**Bos taurus MAPT, Microtubule-associated protein tau**

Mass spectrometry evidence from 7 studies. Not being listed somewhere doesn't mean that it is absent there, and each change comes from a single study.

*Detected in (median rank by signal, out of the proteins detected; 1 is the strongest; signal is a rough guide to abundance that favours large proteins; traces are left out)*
- cerebral cortex; no. 82 of 1200 (1 study)
- arcuate nucleus; no. 330 of 4300 (1 study)
- vitreous humor; no. 270 of 1200 (1 study)
- kidney; no. 640 of 5200 (1 study)
- anterior pituitary; no. 1800 of 3800 (1 study)
- testis; no. 2600 of 4400 (1 study)

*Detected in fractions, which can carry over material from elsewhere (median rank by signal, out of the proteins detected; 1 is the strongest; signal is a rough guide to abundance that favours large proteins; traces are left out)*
- rod outer segments, membranes; no. 660 of 2900 (1 study)